gmhA – Phosphoheptose isomerase in Yersinia pestis [Q8ZBY7]

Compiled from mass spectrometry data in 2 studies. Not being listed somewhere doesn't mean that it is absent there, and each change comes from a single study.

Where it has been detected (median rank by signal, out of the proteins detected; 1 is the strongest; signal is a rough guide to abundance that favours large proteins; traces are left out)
- cultured cells; rank 260 of 1600 (1 study)
- flea proventriculus (Yersinia pestis with Xenopsylla cheopis); rank 260 of 1300 (1 study)

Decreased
- hdfR deletion vs wild type, grown at 21 °C, in Yersinia pestis KIM10+ grown in LB broth at 21 °C to mid-exponential phase: 1.5x (n=5)
- hdfR deletion vs wild type, grown at 37 °C, in Yersinia pestis KIM10+ grown in LB broth at 37 °C to mid-exponential phase: 2.8x (n=5)